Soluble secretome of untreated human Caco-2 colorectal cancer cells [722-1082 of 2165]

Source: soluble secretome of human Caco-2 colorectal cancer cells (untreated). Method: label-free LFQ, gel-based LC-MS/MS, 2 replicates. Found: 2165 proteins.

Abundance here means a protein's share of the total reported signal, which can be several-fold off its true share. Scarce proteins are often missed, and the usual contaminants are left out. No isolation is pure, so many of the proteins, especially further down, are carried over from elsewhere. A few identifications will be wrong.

722. SEMA6A/SEMA6D	130 ppm, usual location: cell membrane
723. SERPINA5	130 ppm, usual location: secreted and extracellular space
724. CD81	130 ppm, usual location: cell membrane and basolateral cell membrane
725. NAPA	130 ppm, usual location: cell membrane
726. SLC39A10	130 ppm, usual location: cell membrane and apical cell membrane
727. SRSF1	130 ppm, usual location: cytoplasm and nucleus
728. OLFML3	130 ppm, usual location: secreted
729. RPS8	130 ppm, detected in 1 of 2, usual location: cytoplasm and membrane
730. RPA1	130 ppm, usual location: nucleus and pml body
731. FLRT3/FLRT1	130 ppm, usual location: cell membrane and presynaptic cell membrane
732. F7	130 ppm, usual location: secreted
733. SOD2	130 ppm, detected in 1 of 2, usual location: mitochondrion
734. CLTA	130 ppm, usual location: cytoplasmic vesicle membrane and membrane
735. MYL12A/MYL12B/MYL9	130 ppm
736. PSMD7	130 ppm
737. ATP5F1B	130 ppm, usual location: mitochondrion
738. OAF	130 ppm
739. BTD	130 ppm, usual location: secreted and extracellular space
740. GALNT2	130 ppm, usual location: Golgi and secreted
741. CDC42/RHOJ/RHOQ	130 ppm, detected in 1 of 2, usual location: cell membrane and cytoplasm
742. TWSG1	130 ppm, usual location: secreted
743. ACO1	130 ppm, usual location: cytoplasm and cytosol
744. PTGES3	130 ppm, detected in 1 of 2, usual location: cytoplasm
745. AK2	130 ppm, usual location: mitochondrion
746. LAMA3	130 ppm, usual location: secreted and extracellular space
747. XPO1	130 ppm, usual location: cytoplasm and nucleus
748. SEPTIN11	130 ppm, usual location: cytoplasm and cytoskeleton
749. CHMP4B	130 ppm, usual location: cytoplasm and cytosol
750. EFNB1	120 ppm, usual location: cell membrane and membrane raft
751. SUPT16H	120 ppm, usual location: nucleus and chromosome
752. SF3A1	120 ppm, usual location: nucleus
753. PSAT1	120 ppm
754. ALDH9A1	120 ppm, usual location: cytoplasm and cytosol
755. TPP2	120 ppm, usual location: cytoplasm and nucleus
756. AKR1C1/AKR1C4	120 ppm, usual location: cytoplasm and cytosol
757. PDLIM5	120 ppm, usual location: postsynaptic density and presynapse
758. EML4	120 ppm, usual location: cytoplasm and cytoskeleton
759. USO1/DENND4C	120 ppm, usual location: cytoplasm and cytosol
760. TUBA1C	120 ppm, usual location: cytoplasm and cytoskeleton
761. CHMP1A	120 ppm, usual location: cytoplasm and endosome membrane
762. SDCBP2	120 ppm, usual location: cytoplasm and nucleus
763. ANP32B	120 ppm, usual location: nucleus and cytoplasm
764. PSMD5	120 ppm
765. QSOX1	120 ppm, usual location: Golgi and secreted
766. REXO2	120 ppm, detected in 1 of 2, usual location: mitochondrion and cytoplasm
767. GBA1	120 ppm, usual location: lysosome
768. CRIM1	120 ppm, usual location: secreted and cell membrane
769. EIF4A3	120 ppm, usual location: nucleus and cytoplasm
770. PDXK	120 ppm, usual location: cytoplasm and cytosol
771. CAB39	120 ppm, usual location: cytoplasm
772. ETF1	120 ppm, usual location: cytoplasm
773. ALPP	120 ppm, usual location: cell membrane
774. ROCK2	120 ppm, usual location: cytoplasm and cell membrane
775. PDCD5	120 ppm, detected in 1 of 2
776. BUB3	120 ppm, usual location: nucleus and chromosome
777. HSP90AB2P	120 ppm, usual location: cytoplasm
778. SCRN1	120 ppm, usual location: cytoplasm
779. PGM2	120 ppm, usual location: cytoplasm and cytosol
780. CRYZ	120 ppm, usual location: cytoplasm
781. CTNNB1	120 ppm, usual location: cytoplasm and nucleus
782. UBA2	120 ppm, usual location: cytoplasm and nucleus
783. PSMC3	120 ppm, usual location: cytoplasm and nucleus
784. IL18	120 ppm, usual location: cytoplasm and cytosol
785. FEN1	120 ppm, usual location: nucleus and nucleolus
786. PACSIN2	120 ppm, usual location: cytoplasm and cytoskeleton
787. EFTUD2	120 ppm, usual location: nucleus
788. RPS15A	120 ppm, usual location: cytoplasm and nucleus
789. CPSF6	120 ppm, usual location: nucleus and nucleoplasm
790. PSMD12	120 ppm
791. SF3B1	110 ppm, usual location: nucleus
792. SBDS	110 ppm, usual location: cytoplasm and nucleus
793. SCPEP1	110 ppm, usual location: secreted
794. NDNF	110 ppm, usual location: secreted
795. DDX1	110 ppm, usual location: nucleus and cytoplasm
796. PAFAH1B2	110 ppm, detected in 1 of 2, usual location: cytoplasm
797. ACP1	110 ppm, usual location: cytoplasm
798. FSTL3	110 ppm, usual location: secreted and nucleus
799. CAT	110 ppm, usual location: peroxisome
800. ADD1/ADD2	110 ppm, usual location: cytoplasm and cytoskeleton
801. CDK1	110 ppm, usual location: nucleus and cytoplasm
802. ESD	110 ppm, usual location: cytoplasm and cytoplasmic vesicle
803. RANBP1	110 ppm, detected in 1 of 2
804. BSG	110 ppm, usual location: melanosome and cell membrane
805. ADAM9	110 ppm, usual location: cell membrane and secreted
806. CAPNS1/CAPNS2	110 ppm, usual location: cytoplasm and cell membrane
807. GAA	110 ppm, usual location: lysosome
808. GARS1	110 ppm, usual location: cytoplasm and cell projection
809. MCM2	110 ppm, usual location: nucleus and chromosome
810. LUC7L2	110 ppm, usual location: nucleus and nucleoplasm
811. LACTB2	110 ppm, usual location: mitochondrion
812. TNPO1	110 ppm, usual location: cytoplasm and nucleus
813. RPS2	110 ppm, usual location: cytoplasm and nucleus
814. IDE	110 ppm, usual location: cytoplasm and cytosol
815. DDAH2	110 ppm, usual location: cytoplasm and mitochondrion
816. DDC	110 ppm
817. KHDRBS1/KHDRBS2	110 ppm, usual location: nucleus and cytoplasm
818. TFF1	110 ppm, detected in 1 of 2, usual location: secreted
819. CPPED1	110 ppm, usual location: cytoplasm
820. QDPR	110 ppm, detected in 1 of 2
821. AP1G1	110 ppm, usual location: Golgi and cytoplasmic vesicle
822. IMPDH2	110 ppm, usual location: cytoplasm and nucleus
823. VEGFA	110 ppm, usual location: cytoplasm and nucleus
824. TFF3	110 ppm, usual location: secreted and extracellular space
825. THOP1	100 ppm, usual location: cytoplasm
826. NSFL1C	100 ppm, usual location: nucleus and Golgi
827. IL1R2	100 ppm, usual location: secreted and cell membrane
828. CTNND1	100 ppm, usual location: cell junction and adherens junction
829. RNF213	100 ppm, usual location: cytoplasm and cytosol
830. RBM3	100 ppm, usual location: nucleus and cytoplasm
831. COPE	100 ppm, usual location: cytoplasm and Golgi
832. CCAR2	100 ppm, usual location: nucleus and cytoplasm
833. RBM8A	100 ppm, usual location: nucleus and cytoplasm
834. GLUL	100 ppm, usual location: cytoplasm and cytosol
835. HMBS	100 ppm, usual location: cytoplasm and cytosol
836. HLA-A	100 ppm, usual location: cell membrane and endoplasmic reticulum
837. FGL1	100 ppm, usual location: secreted
838. PITPNB	100 ppm, usual location: Golgi and endoplasmic reticulum
839. CYRIB/CYRIA	100 ppm, usual location: membrane and mitochondrion
840. SNRPF	100 ppm, usual location: cytoplasm and cytosol
841. LUM	100 ppm, usual location: secreted and extracellular space
842. CPD	100 ppm, usual location: cell membrane
843. BROX	100 ppm, usual location: nucleus
844. RPS20	100 ppm, detected in 1 of 2, usual location: cytoplasm
845. RIDA	100 ppm, detected in 1 of 2, usual location: cytoplasm and nucleus
846. TXNL1	99 ppm, usual location: cytoplasm and nucleus
847. TOP1/TOP1MT	99 ppm, usual location: nucleus and nucleolus
848. ARPC5	99 ppm, detected in 1 of 2, usual location: cytoplasm and cytoskeleton
849. RPL11	99 ppm, usual location: nucleus and nucleolus
850. FARSB	99 ppm, usual location: cytoplasm
851. SDF2	99 ppm, usual location: secreted
852. RBP2	98 ppm, usual location: cytoplasm
853. CASK	98 ppm, usual location: nucleus and cytoplasm
854. RPS5	98 ppm, usual location: cytoplasm and nucleus
855. CSTF1	98 ppm, usual location: nucleus
856. EHD1	98 ppm, usual location: recycling endosome membrane and early endosome membrane
857. ALYREF	98 ppm, detected in 1 of 2, usual location: nucleus and cytoplasm
858. SMS	98 ppm
859. ECM1	98 ppm, usual location: secreted and extracellular space
860. GNPTG	97 ppm, usual location: secreted and Golgi
861. EIF2S2	97 ppm, usual location: cytoplasm and cytosol
862. MVP	97 ppm, usual location: cytoplasm and nucleus
863. COL18A1	97 ppm, usual location: secreted and extracellular space
864. CARS1	96 ppm, usual location: cytoplasm
865. MATR3	96 ppm, usual location: nucleus
866. ERVMER34-1	96 ppm, usual location: cell membrane and secreted
867. SNRNP200	96 ppm, usual location: nucleus
868. CAPN1	96 ppm, usual location: cytoplasm and cell membrane
869. MMP10	95 ppm, detected in 1 of 2, usual location: secreted and extracellular space
870. H2BC21/H2BC3/H2BC17/…	95 ppm, usual location: nucleus and chromosome
871. SEPHS1	95 ppm, usual location: cell membrane and nucleus
872. SEC24C	95 ppm, usual location: cytoplasmic vesicle and copii-coated vesicle membrane
873. CSNK2A1/CSNK2A3	95 ppm, usual location: nucleus
874. USP7	95 ppm, usual location: nucleus and cytoplasm
875. ATP6AP1	95 ppm, usual location: endoplasmic reticulum and cytoplasmic vesicle
876. EIF3F	95 ppm, usual location: cytoplasm
877. NIBAN2	95 ppm, usual location: cytoplasm and cytosol
878. ARRB1	94 ppm, usual location: cytoplasm and nucleus
879. SEC13	94 ppm, usual location: cytoplasmic vesicle and copii-coated vesicle membrane
880. HNRNPDL	94 ppm, usual location: nucleus and cytoplasm
881. ALDH7A1	93 ppm, usual location: cytoplasm and cytosol
882. CRK	93 ppm, usual location: cytoplasm and cell membrane
883. THYN1	93 ppm, usual location: nucleus
884. TUBB2B	93 ppm, usual location: cytoplasm and cytoskeleton
885. DSC2	93 ppm, usual location: cell membrane and cell junction
886. DRG1	93 ppm, usual location: nucleus and cytoplasm
887. CBX3	92 ppm, usual location: nucleus
888. AP1M1	92 ppm, usual location: Golgi and cytoplasmic vesicle
889. C2	92 ppm, usual location: secreted and cell surface
890. FREM2	92 ppm, usual location: cell membrane
891. ELOB	91 ppm, usual location: nucleus
892. ANXA5	91 ppm
893. EIF3L	91 ppm, usual location: cytoplasm
894. UPF1	91 ppm, usual location: cytoplasm and p-body
895. DUSP3	91 ppm, usual location: nucleus and cytoplasm
896. IPO7	91 ppm, usual location: cytoplasm and nucleus
897. EWSR1	90 ppm, usual location: nucleus and cytoplasm
898. REEP6	90 ppm, detected in 1 of 2, usual location: endoplasmic reticulum and cytoplasmic vesicle
899. ANXA4	90 ppm, usual location: zymogen granule membrane
900. SNRNP70	90 ppm, usual location: nucleus and nucleoplasm
901. ARMT1	89 ppm
902. PSMD14	89 ppm
903. TMOD3/TMOD1	88 ppm, usual location: cytoplasm and cytoskeleton
904. RPS28	88 ppm, usual location: cytoplasm and cytosol
905. XPNPEP2	88 ppm, usual location: cell membrane
906. CAST	87 ppm
907. ADGRG1	86 ppm, usual location: cell membrane and secreted
908. RTRAF	86 ppm, usual location: nucleus and cytoplasm
909. SGSH	86 ppm, usual location: lysosome
910. DYNLL2	86 ppm, detected in 1 of 2, usual location: cytoplasm and cytoskeleton
911. KPNA4	86 ppm, usual location: cytoplasm and nucleus
912. MARS1	85 ppm, usual location: cytoplasm and cytosol
913. ATP6V1G1/ATP6V1G2	85 ppm, usual location: apical cell membrane
914. SORL1	85 ppm, usual location: Golgi and endosome membrane
915. TCN2	85 ppm, usual location: secreted
916. AP2A1	85 ppm, usual location: cell membrane and membrane
917. EIF3I	85 ppm, usual location: cytoplasm
918. FSCN1	85 ppm, usual location: cytoplasm and cytosol
919. KPNA3	85 ppm, usual location: cytoplasm and nucleus
920. TES	84 ppm, usual location: cytoplasm and cell junction
921. NDRG1	84 ppm, usual location: cytoplasm and cytosol
922. DIAPH1	84 ppm, usual location: cell membrane and cell projection
923. EIF4E/EIF4E1B	83 ppm, usual location: cytoplasm and p-body
924. COPZ1	83 ppm, usual location: cytoplasm and Golgi
925. TRIM25	83 ppm, usual location: cytoplasm and stress granule
926. PGM1	83 ppm, usual location: cytoplasm
927. AHSA1	83 ppm, usual location: cytoplasm and cytosol
928. AREG	83 ppm, usual location: membrane
929. PPP1CB	83 ppm, usual location: cytoplasm and nucleus
930. SPINT2	83 ppm, usual location: cell membrane and cytoplasm
931. RPS17	83 ppm, detected in 1 of 2, usual location: cytoplasm and nucleus
932. GALNS	82 ppm, usual location: lysosome
933. TSNAX	82 ppm, usual location: cytoplasm and perinuclear region
934. PFKP	82 ppm, usual location: cytoplasm
935. MYH14	81 ppm
936. FAM50A/FAM50B	81 ppm, usual location: nucleus
937. DNPH1	81 ppm, usual location: cytoplasm and nucleus
938. TCERG1/TCERG1L	81 ppm, usual location: nucleus
939. ECI1	81 ppm, usual location: mitochondrion
940. PAK2	81 ppm, usual location: cytoplasm and nucleus
941. ATP1B3	81 ppm, usual location: apical cell membrane and basolateral cell membrane
942. EIF4G1	80 ppm, usual location: cytoplasm and nucleus
943. RPL7A	80 ppm, detected in 1 of 2, usual location: cytoplasm
944. PHPT1	80 ppm, usual location: cytoplasm
945. NACA	80 ppm, usual location: cytoplasm and nucleus
946. PDCD10	80 ppm, usual location: cytoplasm and Golgi
947. LAP3	80 ppm, usual location: cytoplasm
948. PPP2CA	79 ppm, usual location: cytoplasm and nucleus
949. NIT2	79 ppm, usual location: cytoplasm
950. ADD3	79 ppm, usual location: cytoplasm and cytoskeleton
951. TPD52L2	78 ppm
952. SRSF9	78 ppm, usual location: nucleus
953. GXYLT1	77 ppm, usual location: membrane
954. DYNLRB1/DYNLRB2	77 ppm, usual location: cytoplasm and cytoskeleton
955. DDX3X/DDX3Y/DDX4	77 ppm, usual location: cell membrane and nucleus
956. TGM2/TGM5	77 ppm, usual location: cytoplasm and cytosol
957. GMPS	77 ppm, usual location: cytoplasm and cytosol
958. HSPA9	77 ppm, usual location: mitochondrion and nucleus
959. IL6ST	77 ppm, usual location: cell membrane and secreted
960. MYG1	77 ppm, usual location: nucleus and nucleoplasm
961. GSPT1/GSPT2	76 ppm
962. CIAPIN1	76 ppm, usual location: cytoplasm and nucleus
963. MAT2B	76 ppm
964. SULT1A1	76 ppm, usual location: cytoplasm
965. BIN1	76 ppm, usual location: nucleus and cytoplasm
966. SRP9	76 ppm, usual location: cytoplasm
967. XPNPEP1	76 ppm, usual location: cytoplasm and cytosol
968. PLS1	76 ppm, usual location: cytoplasm and cell projection
969. SUB1	76 ppm, usual location: nucleus
970. COPS6	75 ppm, usual location: nucleus and cytoplasm
971. EPCAM	75 ppm, usual location: lateral cell membrane and cell junction
972. CREG1	75 ppm, usual location: secreted
973. EIF3M	75 ppm, usual location: cytoplasm
974. ACVR1B/ACVR1C	74 ppm, usual location: cell membrane
975. PSPC1	74 ppm, usual location: nucleus and nucleolus
976. TXNDC17	74 ppm, detected in 1 of 2, usual location: cytoplasm
977. SARS1	74 ppm, usual location: cytoplasm and nucleus
978. TSKU	74 ppm, usual location: secreted
979. SF3B2	74 ppm, usual location: nucleus
980. GDA	73 ppm
981. PSMD4	73 ppm
982. DFFA	73 ppm, usual location: cytoplasm
983. TXNRD1	73 ppm, usual location: cytoplasm and nucleus
984. RPIA	73 ppm
985. RPL18	73 ppm, usual location: cytoplasm and cytosol
986. QPCT	73 ppm, usual location: secreted
987. EIF3E	73 ppm, usual location: cytoplasm and nucleus
988. AIP	72 ppm, usual location: cytoplasm
989. FAH	72 ppm
990. CNN2	72 ppm
991. SF3A3	72 ppm, usual location: nucleus
992. CAPRIN1	71 ppm, usual location: cytoplasm and cytoplasmic ribonucleoprotein granule
993. SNX2	71 ppm, usual location: early endosome membrane and cell projection
994. LTBP4	71 ppm, usual location: secreted and extracellular space
995. CLN5	71 ppm, usual location: lysosome and membrane
996. C1S	71 ppm, usual location: secreted and cell surface
997. IARS1	70 ppm, usual location: cytoplasm and cytosol
998. B4GAT1	70 ppm, usual location: Golgi
999. DTYMK	70 ppm
1000. ACTL6A/ACTL6B	70 ppm, usual location: nucleus
1001. MIX23	70 ppm, detected in 1 of 2
1002. TIAL1	70 ppm, usual location: nucleus and cytoplasm
1003. CNTN4	70 ppm, usual location: cell membrane and secreted
1004. SNX3	69 ppm, detected in 1 of 2, usual location: early endosome and cytoplasmic vesicle
1005. CNDP2	69 ppm, usual location: cytoplasm
1006. HMGB3	69 ppm, detected in 1 of 2, usual location: nucleus and chromosome
1007. BGN	69 ppm, usual location: secreted and extracellular space
1008. LRRC47	68 ppm
1009. RPS26/RPS26P11	68 ppm, detected in 1 of 2, usual location: cytoplasm and cytosol
1010. DNAJA1	68 ppm, usual location: membrane and cytoplasm
1011. FBL	68 ppm, detected in 1 of 2, usual location: nucleus and nucleolus
1012. VWA1	68 ppm, usual location: secreted and extracellular space
1013. U2AF2	67 ppm, usual location: nucleus
1014. SPAG9/MAPK8IP3	67 ppm, usual location: cytoplasm and perinuclear region
1015. TBCB	67 ppm, usual location: cytoplasm and cytoskeleton
1016. TCEA1	67 ppm, usual location: nucleus
1017. PICALM/SNAP91	67 ppm, usual location: cell membrane and membrane
1018. LMO7	67 ppm
1019. PPIH	67 ppm, usual location: nucleus and cytoplasm
1020. HAVCR1	67 ppm, usual location: cell membrane
1021. NAP1L4	67 ppm, usual location: nucleus and cytoplasm
1022. EFHD2/EFHD1	66 ppm, usual location: membrane raft
1023. TNFRSF11B	66 ppm, usual location: secreted
1024. H1-0	65 ppm, detected in 1 of 2, usual location: nucleus and chromosome
1025. RPL14	65 ppm, detected in 1 of 2, usual location: cytoplasm
1026. MCM3	65 ppm, usual location: nucleus and chromosome
1027. GDI1	65 ppm, usual location: cytoplasm and Golgi
1028. HNMT	65 ppm, usual location: cytoplasm
1029. EIF3G	65 ppm, usual location: cytoplasm and nucleus
1030. RPL10/RPL10L	65 ppm, usual location: cytoplasm
1031. NRP2	65 ppm, usual location: membrane and secreted
1032. RAB10/RAB15	64 ppm, usual location: cytoplasmic vesicle membrane and Golgi
1033. HGD	64 ppm
1034. TJP1	64 ppm, usual location: cell membrane and cell junction
1035. COPS4	64 ppm, usual location: cytoplasm and nucleus
1036. PPME1	64 ppm
1037. RCC1	64 ppm, usual location: nucleus and chromosome
1038. RPL26	64 ppm, usual location: cytoplasm
1039. MGAT5/CCDC126	64 ppm, usual location: Golgi and secreted
1040. CS	64 ppm, usual location: mitochondrion
1041. MCM7	63 ppm, usual location: nucleus and chromosome
1042. HEBP2	63 ppm, usual location: cytoplasm and mitochondrion
1043. PSMD8	63 ppm
1044. SF3B6	63 ppm, usual location: nucleus
1045. ADSL	63 ppm
1046. RAB2A	63 ppm, usual location: endoplasmic reticulum and melanosome
1047. RPS27	63 ppm, detected in 1 of 2, usual location: cytoplasm and nucleus
1048. DTD1	62 ppm, usual location: nucleus and cytoplasm
1049. GLRX	62 ppm, detected in 1 of 2, usual location: cytoplasm
1050. COPS2	62 ppm, usual location: cytoplasm and nucleus
1051. SHMT1	62 ppm, usual location: cytoplasm
1052. EIF3C/EIF3CL	62 ppm, usual location: cytoplasm
1053. PPP5C	62 ppm, usual location: nucleus and cytoplasm
1054. CCDC124	62 ppm, usual location: cytoplasm and cytoskeleton
1055. LMAN1	62 ppm, usual location: endoplasmic reticulum and Golgi
1056. EIF5	61 ppm, usual location: cytoplasm
1057. MUC13	61 ppm, usual location: cell membrane and apical cell membrane
1058. RPL15	61 ppm, detected in 1 of 2, usual location: cytoplasm
1059. GCNT3	61 ppm, usual location: Golgi
1060. B4GALT1	61 ppm, usual location: Golgi and cell membrane
1061. RPS21	61 ppm, detected in 1 of 2, usual location: cytoplasm and cytosol
1062. VTA1	60 ppm, usual location: cytoplasm and endosome membrane
1063. LIPG	60 ppm, usual location: secreted
1064. CAMK2D	60 ppm, usual location: cell membrane and sarcolemma
1065. SSBP1	60 ppm, detected in 1 of 2, usual location: mitochondrion
1066. RPS9	60 ppm, usual location: cytoplasm and nucleus
1067. GALE	60 ppm
1068. GCN1	60 ppm, usual location: cytoplasm
1069. HDLBP	60 ppm, usual location: cytoplasm and nucleus
1070. ANP32A/ANP32D/ANP32CP	59 ppm, usual location: nucleus and cytoplasm
1071. LGALS1	59 ppm, detected in 1 of 2, usual location: secreted and extracellular space
1072. COPS3	59 ppm, usual location: cytoplasm and nucleus
1073. GTF2I/GTF2IRD2/GTF2IRD2B	59 ppm, usual location: cytoplasm and nucleus
1074. PGM3	59 ppm
1075. S100A13	59 ppm, detected in 1 of 2, usual location: cytoplasm and secreted
1076. RGN	59 ppm, usual location: cytoplasm
1077. RPA2	59 ppm, usual location: nucleus and pml body
1078. ABHD14B	58 ppm, detected in 1 of 2, usual location: cytoplasm and nucleus
1079. SNX6	58 ppm, detected in 1 of 2, usual location: early endosome and early endosome membrane
1080. PFDN5	58 ppm, usual location: nucleus and cytoplasm
1081. RTCB	58 ppm, usual location: nucleus and cytoplasm
1082. SAFB2	57 ppm, usual location: cytoplasm and nucleus